ALDH2 Aldedh domain-containing protein, Chlorocebus sabaeus

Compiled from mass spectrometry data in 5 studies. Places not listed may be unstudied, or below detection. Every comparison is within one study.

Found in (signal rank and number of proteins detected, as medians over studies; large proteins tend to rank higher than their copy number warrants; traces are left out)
- COS-7 cells  no. 670 of 7900 (1 study)
- Vero E6 cells (Chlorocebus sabaeus with Severe acute respiratory syndrome coronavirus 2)  no. 1000 of 3400 (4 studies, 200 to 2200)
- Vero E6 cells  no. 2200 of 5100 (2 studies, 2200 to 2300)